CG9911 – CG9911, isoform A, Drosophila melanogaster [Q95TL8]

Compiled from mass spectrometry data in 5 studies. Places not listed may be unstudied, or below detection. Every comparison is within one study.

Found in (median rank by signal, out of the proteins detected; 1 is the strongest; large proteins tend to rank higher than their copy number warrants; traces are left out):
S2R+ cells	rank 470 of 4200 (1 study)
whole body	rank 920 of 3100 (1 study)
midgut	rank 880 of 1400 (1 study)

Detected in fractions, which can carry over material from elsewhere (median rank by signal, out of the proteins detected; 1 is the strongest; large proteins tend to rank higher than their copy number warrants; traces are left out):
S2 cells, lipid droplets	rank 320 of 4100 (1 study)

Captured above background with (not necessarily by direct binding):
NeutrAvidin pull-downs of biotinylated proteins from fat body of Drosophila melanogaster larvae 6 h after wing imaginal disc ablation; Golgi Mgat2-TurboID vs cytosolic V5-TurboID labeling: 1100x (n=3)
NeutrAvidin pull-downs of biotinylated proteins from fat body of Drosophila melanogaster larvae 6 h after wing imaginal disc ablation; ER BirA*G3-ER vs cytosolic V5-TurboID labeling: 650x (n=3)
NeutrAvidin pull-downs of biotinylated proteins from fat body of Drosophila melanogaster larvae 6 h after wing imaginal disc ablation; Golgi Mgat2-TurboID vs lacZ without TurboID: 490x (n=3)
NeutrAvidin pull-downs of biotinylated proteins from fat body of Drosophila melanogaster larvae 0 h after wing imaginal disc ablation; Golgi Mgat2-TurboID vs cytosolic V5-TurboID labeling: 1900x (n=3); this study has 4 more such comparisons
biotinylated proteins pulled down from larval hemolymph of Drosophila melanogaster expressing a biotin ligase in the fat body; Golgi Mgat2-TurboID vs lacZ control without TurboID: 2.7x (n=3)
biotinylated proteins pulled down from larval hemolymph of Drosophila melanogaster expressing a biotin ligase in the fat body; Golgi Mgat2-TurboID vs cytosolic V5-TurboID: quantified only in Golgi Mgat2-TurboID (n=3)
GFP-trap pull-downs from Drosophila S2R+ cells; Myc-GFP-Hakai long pull-down vs Myc-GFP alone: quantified only in Hakai long (n=2)
GFP-trap pull-downs from Drosophila S2R+ cells; Myc-GFP-Hakai short pull-down vs Myc-GFP alone: quantified only in Hakai short (n=2)